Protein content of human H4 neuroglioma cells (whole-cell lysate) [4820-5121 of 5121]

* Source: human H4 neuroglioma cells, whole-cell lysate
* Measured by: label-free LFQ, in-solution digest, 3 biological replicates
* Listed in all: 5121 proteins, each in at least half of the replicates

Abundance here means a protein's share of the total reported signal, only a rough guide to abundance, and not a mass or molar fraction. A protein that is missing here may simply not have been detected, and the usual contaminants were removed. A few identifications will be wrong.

gene name,protein,abundance (ppm),detected in
EPHB4,Ephrin type-B receptor 4,2,2/3
IGSF3,Immunoglobulin superfamily member 3,2,2/3
CTDP1,RNA polymerase II subunit A C-terminal domain phosphatase,1.9,2/3
SEMA4C,Semaphorin-4C,1.9,2/3
FAM98C,Protein FAM98C,1.9,3/3
AHCYL2,Adenosylhomocysteinase 3,1.9,2/3
UTP11,Probable U3 small nucleolar RNA-associated protein 11,1.9,2/3
TRIM44,Tripartite motif-containing protein 44,1.9,2/3
RAB24,Ras-related protein Rab-24,1.9,2/3
SPANXA1/SPANXB1,Sperm protein associated with the nucleus on the X chromosome A,1.9,2/3
DHRS3,Short-chain dehydrogenase/reductase 3,1.9,2/3
PACS1,Phosphofurin acidic cluster sorting protein 1,1.9,2/3
WDR13,WD repeat-containing protein 13,1.9,2/3
STAT6,Signal transducer and activator of transcription 6,1.9,2/3
SLC44A2,Choline transporter-like protein 2,1.9,2/3
PAN2,PAN2-PAN3 deadenylation complex catalytic subunit PAN2,1.9,2/3
HDAC4,Histone deacetylase 4,1.9,2/3
FAM193A,Protein FAM193A,1.9,2/3
PIP4P2,"Type 2 phosphatidylinositol 4,5-bisphosphate 4-phosphatase",1.9,2/3
TRAPPC11,Trafficking protein particle complex subunit 11,1.8,2/3
KMT2D,Histone-lysine N-methyltransferase 2D,1.8,2/3
DNLZ,DNL-type zinc finger protein,1.8,2/3
CENPS,Centromere protein S,1.8,2/3
PSEN1,Presenilin-1,1.8,3/3
ZCCHC17,Zinc finger CCHC domain-containing protein 17,1.8,2/3
MAEA,E3 ubiquitin-protein transferase MAEA,1.8,2/3
BAD,Bcl2-associated agonist of cell death,1.8,2/3
TERF2,Telomeric repeat-binding factor 2,1.8,2/3
SLU7,Pre-mRNA-splicing factor SLU7,1.8,2/3
VPS37C,Vacuolar protein sorting-associated protein 37C,1.8,2/3
NCBP3,Nuclear cap-binding protein subunit 3,1.8,3/3
PARP2,Poly [ADP-ribose] polymerase 2,1.8,2/3
OXNAD1,Oxidoreductase NAD-binding domain-containing protein 1,1.8,2/3
CEP97,Centrosomal protein of 97 kDa,1.8,2/3
TRMT10A,tRNA methyltransferase 10 homolog A,1.8,2/3
USF2,Upstream stimulatory factor 2,1.8,2/3
NECAP1,Adaptin ear-binding coat-associated protein 1,1.8,2/3
SESN2,Sestrin-2,1.8,2/3
AP4B1,AP-4 complex subunit beta-1,1.8,2/3
ALKBH2,DNA oxidative demethylase ALKBH2,1.8,2/3
DYNC2H1,Cytoplasmic dynein 2 heavy chain 1,1.8,2/3
IBA57,"Iron-sulfur cluster assembly factor IBA57, mitochondrial",1.8,2/3
THG1L,Probable tRNA(His) guanylyltransferase,1.8,2/3
RBM45,RNA-binding protein 45,1.8,2/3
TGS1,Trimethylguanosine synthase,1.8,2/3
RBM6,RNA-binding protein 6,1.8,2/3
ARG2,"Arginase-2, mitochondrial",1.8,2/3
ALKBH4,Alpha-ketoglutarate-dependent dioxygenase alkB homolog 4,1.8,3/3
TAF5,Transcription initiation factor TFIID subunit 5,1.8,2/3
ZNF24,Zinc finger protein 24,1.8,2/3
GTSE1,G2 and S phase-expressed protein 1,1.8,2/3
MRTFB,Myocardin-related transcription factor B,1.7,2/3
RLF,Zinc finger protein Rlf,1.7,2/3
THAP11,THAP domain-containing protein 11,1.7,2/3
TMEM38B,Trimeric intracellular cation channel type B,1.7,2/3
HDDC3,"Guanosine-3',5'-bis(diphosphate) 3'-pyrophosphohydrolase MESH1",1.7,3/3
TRAPPC8,Trafficking protein particle complex subunit 8,1.7,2/3
VAMP2,Vesicle-associated membrane protein 2,1.7,2/3
P2RX4,P2X purinoceptor 4,1.7,2/3
TXNRD2,"Thioredoxin reductase 2, mitochondrial",1.7,2/3
FHIP1B,FHF complex subunit HOOK-interacting protein 1B,1.7,2/3
MPP2,MAGUK p55 subfamily member 2,1.7,2/3
TRIM4,E3 ubiquitin-protein ligase TRIM4,1.7,2/3
TRIM11,E3 ubiquitin-protein ligase TRIM11,1.7,2/3
GALNT4,Polypeptide N-acetylgalactosaminyltransferase 4,1.7,2/3
GALNT10,Polypeptide N-acetylgalactosaminyltransferase 10,1.7,2/3
ULBP3/ULBP1,UL16-binding protein 3,1.7,2/3
NOVA2/NOVA1,RNA-binding protein Nova-2,1.7,2/3
CXXC1,CXXC-type zinc finger protein 1,1.7,2/3
SNX17,Sorting nexin-17,1.7,2/3
PPIL2,RING-type E3 ubiquitin-protein ligase PPIL2,1.7,2/3
NSMCE1,Non-structural maintenance of chromosomes element 1 homolog,1.7,2/3
ATR,Serine/threonine-protein kinase ATR,1.7,2/3
ZNF195,Zinc finger protein 195,1.7,2/3
RBM20,RNA-binding protein 20,1.7,2/3
TMED8,Protein TMED8,1.6,2/3
ANKZF1,tRNA endonuclease ANKZF1,1.6,2/3
PRKAR2B,cAMP-dependent protein kinase type II-beta regulatory subunit,1.6,2/3
ZNF830,Zinc finger protein 830,1.6,2/3
MECP2,Methyl-CpG-binding protein 2,1.6,2/3
NADSYN1,Glutamine-dependent NAD(+) synthetase,1.6,2/3
SACS,Sacsin,1.6,2/3
ATAD5,ATPase family AAA domain-containing protein 5,1.6,2/3
CCDC77,Coiled-coil domain-containing protein 77,1.6,2/3
TNS2,Tensin-2,1.6,2/3
SRC,Proto-oncogene tyrosine-protein kinase Src,1.6,2/3
ARL6IP1,ADP-ribosylation factor-like protein 6-interacting protein 1,1.6,2/3
RNF220,E3 ubiquitin-protein ligase RNF220,1.6,2/3
UNC13D,Protein unc-13 homolog D,1.6,2/3
COBLL1,Cordon-bleu protein-like 1,1.6,2/3
OPLAH,5-oxoprolinase,1.6,2/3
ETFDH,"Electron transfer flavoprotein-ubiquinone oxidoreductase, mitochondrial",1.6,2/3
ZNF827,Zinc finger protein 827,1.6,2/3
DIP2B,Disco-interacting protein 2 homolog B,1.6,2/3
TPMT,Thiopurine S-methyltransferase,1.6,2/3
OTULIN,Ubiquitin thioesterase otulin,1.5,2/3
TTC39C,Tetratricopeptide repeat protein 39C,1.5,2/3
TRUB2,"Pseudouridylate synthase TRUB2, mitochondrial",1.5,2/3
RILPL1,RILP-like protein 1,1.5,2/3
AGO3,Protein argonaute-3,1.5,2/3
SYT1,Synaptotagmin-1,1.5,2/3
NCS1,Neuronal calcium sensor 1,1.5,2/3
RNF216,E3 ubiquitin-protein ligase RNF216,1.5,2/3
FAM83D,Protein FAM83D,1.5,2/3
YTHDC1,YTH domain-containing protein 1,1.5,2/3
SLC25A51/SLC25A52,Mitochondrial nicotinamide adenine dinucleotide transporter SLC25A51,1.5,2/3
AGPAT5,1-acyl-sn-glycerol-3-phosphate acyltransferase epsilon,1.5,2/3
SLC25A46,Mitochondrial outer membrane protein SLC25A46,1.5,2/3
FUT11,GDP-fucose protein O-fucosyltransferase 4,1.5,3/3
TMEM62,Transmembrane protein 62,1.5,2/3
WDR91,WD repeat-containing protein 91,1.5,2/3
BRMS1L,Breast cancer metastasis-suppressor 1-like protein,1.5,2/3
ABLIM3,Actin-binding LIM protein 3,1.5,2/3
HINT3,Adenosine 5'-monophosphoramidase HINT3,1.5,2/3
KDM5B,Lysine-specific demethylase 5B,1.5,2/3
SELENOT,Thioredoxin reductase-like selenoprotein T,1.4,2/3
INO80,Chromatin-remodeling ATPase INO80,1.4,2/3
DVL3,Segment polarity protein dishevelled homolog DVL-3,1.4,2/3
INTS7,Integrator complex subunit 7,1.4,2/3
TSPAN3,Tetraspanin-3,1.4,2/3
NPHP3,Nephrocystin-3,1.4,2/3
DCP2,m7GpppN-mRNA hydrolase,1.4,2/3
WAC,WW domain-containing adapter protein with coiled-coil,1.4,2/3
CPSF4,Cleavage and polyadenylation specificity factor subunit 4,1.4,2/3
GINS1,DNA replication complex GINS protein PSF1,1.4,2/3
DHX40,Probable ATP-dependent RNA helicase DHX40,1.4,2/3
BRI3BP,BRI3-binding protein,1.4,2/3
TRMT2A,tRNA (uracil-5-)-methyltransferase homolog A,1.4,3/3
PRPF38B,Pre-mRNA-splicing factor 38B,1.4,2/3
TRAPPC6B,Trafficking protein particle complex subunit 6B,1.4,2/3
CMSS1,Protein CMSS1,1.4,2/3
UBR3,E3 ubiquitin-protein ligase UBR3,1.4,2/3
ALKBH1,Nucleic acid dioxygenase ALKBH1,1.4,2/3
GSTCD,Glutathione S-transferase C-terminal domain-containing protein,1.4,2/3
ARHGEF6,Rho guanine nucleotide exchange factor 6,1.4,2/3
ERBB2/ERBB4,Receptor tyrosine-protein kinase erbB-2,1.4,2/3
CNRIP1,CB1 cannabinoid receptor-interacting protein 1,1.4,2/3
CHSY3,Chondroitin sulfate synthase 3,1.4,2/3
TBX3,T-box transcription factor TBX3,1.4,2/3
KCTD9,BTB/POZ domain-containing protein KCTD9,1.4,2/3
ANKS1A,Ankyrin repeat and SAM domain-containing protein 1A,1.4,2/3
TEX2,Testis-expressed protein 2,1.4,2/3
ZFYVE26,Zinc finger FYVE domain-containing protein 26,1.4,2/3
FNBP1,Formin-binding protein 1,1.4,2/3
CYB5R4,Cytochrome b5 reductase 4,1.3,2/3
ELOA,Elongin-A,1.3,2/3
BLOC1S4,Biogenesis of lysosome-related organelles complex 1 subunit 4,1.3,2/3
MAPT,Microtubule-associated protein tau,1.3,2/3
BUD13,BUD13 homolog,1.3,2/3
GINS2,DNA replication complex GINS protein PSF2,1.3,2/3
KIAA1191,Putative monooxygenase p33MONOX,1.3,2/3
SLC7A2,Cationic amino acid transporter 2,1.3,2/3
POGLUT2,Protein O-glucosyltransferase 2,1.3,2/3
TNFSF9,Tumor necrosis factor ligand superfamily member 9,1.3,2/3
DIAPH3,Protein diaphanous homolog 3,1.3,2/3
RRP36,Ribosomal RNA processing protein 36 homolog,1.3,2/3
KNOP1,Lysine-rich nucleolar protein 1,1.3,2/3
NID2,Nidogen-2,1.3,2/3
GNAO1,Guanine nucleotide-binding protein G(o) subunit alpha,1.3,2/3
TTC7B,Tetratricopeptide repeat protein 7B,1.3,2/3
LYSMD2,LysM and putative peptidoglycan-binding domain-containing protein 2,1.3,2/3
POMGNT2,"Protein O-linked-mannose beta-1,4-N-acetylglucosaminyltransferase 2",1.3,2/3
HNMT,Histamine N-methyltransferase,1.3,2/3
TFDP1,Transcription factor Dp-1,1.3,2/3
CALCOCO1,Calcium-binding and coiled-coil domain-containing protein 1,1.3,2/3
AGPAT2,1-acyl-sn-glycerol-3-phosphate acyltransferase beta,1.3,2/3
KDM4A,Lysine-specific demethylase 4A,1.3,2/3
RWDD4,RWD domain-containing protein 4,1.3,2/3
DCLK2,Serine/threonine-protein kinase DCLK2,1.3,2/3
MICU1,"Calcium uptake protein 1, mitochondrial",1.3,3/3
LRCH1,Leucine-rich repeat and calponin homology domain-containing protein 1,1.3,2/3
SLC35F2,Solute carrier family 35 member F2,1.3,2/3
VPS37A,Vacuolar protein sorting-associated protein 37A,1.3,2/3
RBM23,Probable RNA-binding protein 23,1.3,2/3
ACVR1,Activin receptor type-1,1.3,2/3
USP6NL,USP6 N-terminal-like protein,1.3,2/3
GABARAPL2,Gamma-aminobutyric acid receptor-associated protein-like 2,1.2,2/3
SMPD2,Sphingomyelin phosphodiesterase 2,1.2,2/3
SPATA20,Spermatogenesis-associated protein 20,1.2,2/3
AKAP17A,A-kinase anchor protein 17A,1.2,2/3
BLOC1S1,Biogenesis of lysosome-related organelles complex 1 subunit 1,1.2,2/3
PTS,6-pyruvoyl tetrahydrobiopterin synthase,1.2,2/3
RRN3,RNA polymerase I-specific transcription initiation factor RRN3,1.2,2/3
NCAPH2,Condensin-2 complex subunit H2,1.2,2/3
MTA3,Metastasis-associated protein MTA3,1.2,2/3
POLR2M,"DNA-directed RNA polymerase II subunit GRINL1A, isoforms 4/5",1.2,2/3
NECTIN3,Nectin-3,1.2,2/3
BCAS3,BCAS3 microtubule associated cell migration factor,1.2,2/3
SCAF11,Protein SCAF11,1.2,2/3
PHKA2,"Phosphorylase b kinase regulatory subunit alpha, liver isoform",1.2,2/3
UBE2J2,Ubiquitin-conjugating enzyme E2 J2,1.2,2/3
COPRS,Coordinator of PRMT5 and differentiation stimulator,1.2,2/3
ATG2A,Autophagy-related protein 2 homolog A,1.2,2/3
ADCK1,AarF domain-containing protein kinase 1,1.2,2/3
ZNF318,Zinc finger protein 318,1.1,2/3
EPB41L1,Band 4.1-like protein 1,1.1,2/3
PHYH,"Phytanoyl-CoA dioxygenase, peroxisomal",1.1,2/3
KIN,DNA/RNA-binding protein KIN17,1.1,2/3
MKNK1,MAP kinase-interacting serine/threonine-protein kinase 1,1.1,2/3
FADS1,Acyl-CoA (8-3)-desaturase,1.1,2/3
TRIT1,tRNA dimethylallyltransferase,1.1,2/3
NKIRAS2,NF-kappa-B inhibitor-interacting Ras-like protein 2,1.1,2/3
PLEKHA2,Pleckstrin homology domain-containing family A member 2,1.1,2/3
KAT5,Histone acetyltransferase KAT5,1.1,3/3
WDR47,WD repeat-containing protein 47,1.1,2/3
LIMD2,LIM domain-containing protein 2,1.1,2/3
SLC23A2,Solute carrier family 23 member 2,1.1,2/3
SMTN,Smoothelin,1.1,2/3
FBXL12,F-box/LRR-repeat protein 12,1.1,2/3
CEP44,Centrosomal protein of 44 kDa,1.1,2/3
ASH1L,Histone-lysine N-methyltransferase ASH1L,1.1,2/3
RCN3,Reticulocalbin-3,1.1,2/3
TMUB2,Transmembrane and ubiquitin-like domain-containing protein 2,1,2/3
EXOC6,Exocyst complex component 6,1,2/3
HPSE,Heparanase,1,2/3
RNF123,E3 ubiquitin-protein ligase RNF123,1,2/3
TUT4,Terminal uridylyltransferase 4,1,2/3
MAP4K2,Mitogen-activated protein kinase kinase kinase kinase 2,1,2/3
MSANTD2,Myb/SANT-like DNA-binding domain-containing protein 2,1,2/3
BLTP3A,Bridge-like lipid transfer protein family member 3A,1,2/3
SNX18,Sorting nexin-18,1,2/3
ERICH1,Glutamate-rich protein 1,0.99,2/3
DENND1A,DENN domain-containing protein 1A,0.98,2/3
LENG1,Leukocyte receptor cluster member 1,0.98,2/3
TOR2A,Torsin-2A,0.98,2/3
GSTT2B/GSTT2,Glutathione S-transferase theta-2B,0.98,2/3
MAPK7,Mitogen-activated protein kinase 7,0.97,2/3
DDX59,Probable ATP-dependent RNA helicase DDX59,0.97,2/3
SNIP1,Smad nuclear-interacting protein 1,0.96,2/3
RAB39A,Ras-related protein Rab-39A,0.96,2/3
SUPT3H,Transcription initiation protein SPT3 homolog,0.95,2/3
OXR1,Oxidation resistance protein 1,0.95,2/3
CNTNAP3/CNTNAP3B,Contactin-associated protein-like 3,0.93,2/3
RMC1,Regulator of MON1-CCZ1 complex,0.92,2/3
BEND3,BEN domain-containing protein 3,0.91,2/3
UBTD1/UBTD2,Ubiquitin domain-containing protein 1,0.91,2/3
PDRG1,p53 and DNA damage-regulated protein 1,0.9,2/3
LRP6,Low-density lipoprotein receptor-related protein 6,0.9,2/3
CCDC97,Coiled-coil domain-containing protein 97,0.9,2/3
FAM118B,Protein FAM118B,0.9,2/3
SMDT1,"Essential MCU regulator, mitochondrial",0.89,2/3
TRPS1,Zinc finger transcription factor Trps1,0.88,2/3
TXNRD3,Thioredoxin reductase 3,0.88,2/3
POM121,Nuclear envelope pore membrane protein POM 121,0.84,2/3
MELTF,Melanotransferrin,0.84,2/3
POU2F1,"POU domain, class 2, transcription factor 1",0.83,2/3
SSH1,Protein phosphatase Slingshot homolog 1,0.81,2/3
NSMCE3,Non-structural maintenance of chromosomes element 3 homolog,0.81,2/3
MECR,"Enoyl-[acyl-carrier-protein] reductase, mitochondrial",0.79,2/3
KANSL1,KAT8 regulatory NSL complex subunit 1,0.79,2/3
CLEC16A,Protein CLEC16A,0.78,2/3
GJC1,Gap junction gamma-1 protein,0.77,2/3
NEGR1,Neuronal growth regulator 1,0.76,2/3
MAP3K4,Mitogen-activated protein kinase kinase kinase 4,0.76,2/3
GATAD1,GATA zinc finger domain-containing protein 1,0.74,2/3
ADAMTS12,A disintegrin and metalloproteinase with thrombospondin motifs 12,0.74,2/3
ARHGAP10,Rho GTPase-activating protein 10,0.74,2/3
SETX,Probable helicase senataxin,0.73,2/3
EPM2AIP1,EPM2A-interacting protein 1,0.73,2/3
L1RE1,LINE-1 retrotransposable element ORF1 protein,0.73,2/3
LIPA,Lysosomal acid lipase/cholesteryl ester hydrolase,0.72,2/3
THTPA,Thiamine-triphosphatase,0.72,2/3
ESS2,Splicing factor ESS-2 homolog,0.7,2/3
FAM219A,Protein FAM219A,0.7,2/3
FUCA2,Plasma alpha-L-fucosidase,0.7,3/3
NID1,Nidogen-1,0.68,2/3
ZCCHC7,Zinc finger CCHC domain-containing protein 7,0.68,2/3
CNEP1R1,Nuclear envelope phosphatase-regulatory subunit 1,0.67,2/3
PLEKHG3,Pleckstrin homology domain-containing family G member 3,0.66,2/3
CEP128,Centrosomal protein of 128 kDa,0.65,2/3
RWDD1,RWD domain-containing protein 1,0.64,2/3
NEPRO,Nucleolus and neural progenitor protein,0.64,2/3
OSBPL6,Oxysterol-binding protein-related protein 6,0.64,2/3
DNAJC14,DnaJ homolog subfamily C member 14,0.64,2/3
MAP3K7,Mitogen-activated protein kinase kinase kinase 7,0.63,2/3
NHSL1,NHS-like protein 1,0.62,2/3
DGKZ,Diacylglycerol kinase zeta,0.61,2/3
NEK1,Serine/threonine-protein kinase Nek1,0.6,2/3
SLC66A3,Solute carrier family 66 member 3,0.58,2/3
RAD9A,Cell cycle checkpoint control protein RAD9A,0.58,2/3
CYFIP2,Cytoplasmic FMR1-interacting protein 2,0.57,2/3
CNOT4,CCR4-NOT transcription complex subunit 4,0.57,2/3
PPP2R3A,Serine/threonine-protein phosphatase 2A regulatory subunit B'' subunit alpha,0.55,2/3
MIDEAS,Mitotic deacetylase-associated SANT domain protein,0.54,2/3
KIAA1217,Sickle tail protein homolog,0.52,2/3
LIN9,Protein lin-9 homolog,0.52,2/3
OMA1,"Metalloendopeptidase OMA1, mitochondrial",0.51,2/3
XBP1,X-box-binding protein 1,0.49,2/3
C1orf198,Uncharacterized protein C1orf198,0.48,2/3
CENPN,Centromere protein N,0.47,2/3
NR2C2,Nuclear receptor subfamily 2 group C member 2,0.47,2/3
OCLN,Occludin,0.46,2/3
NOL4/NOL4L,Nucleolar protein 4,0.42,2/3
ZNRF2,E3 ubiquitin-protein ligase ZNRF2,0.41,2/3
ZFP36L1,mRNA decay activator protein ZFP36L1,0.39,2/3
PPFIBP2,Liprin-beta-2,0.39,2/3
CDR2L,Cerebellar degeneration-related protein 2-like,0.38,2/3
DNTTIP1,Deoxynucleotidyltransferase terminal-interacting protein 1,0.34,2/3
MCRS1,Microspherule protein 1,0.32,2/3
LSAMP,Limbic system-associated membrane protein,0.27,2/3
EPHA5/EPHA3,Ephrin type-A receptor 5,0.22,2/3
C6orf89,Bombesin receptor-activated protein C6orf89,0.16,2/3